I79_003485, U5 small nuclear ribonucleoprotein 200 kDa helicase in Cricetulus griseus [G3H037]

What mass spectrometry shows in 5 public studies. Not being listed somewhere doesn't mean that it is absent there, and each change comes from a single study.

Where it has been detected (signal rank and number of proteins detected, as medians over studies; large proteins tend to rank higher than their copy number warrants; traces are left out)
CHO-K1GS cells	no. 110 of 4700 (1 study)
CHO-K1 cells	no. 180 of 4400 (3 studies, 46 to 670)
V79 cells	no. 1200 of 2200 (1 study)

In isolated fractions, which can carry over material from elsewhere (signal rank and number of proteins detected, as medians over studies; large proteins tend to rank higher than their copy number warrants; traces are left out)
CHO cells, subcellular fractions pooled	no. 460 of 4600 (1 study)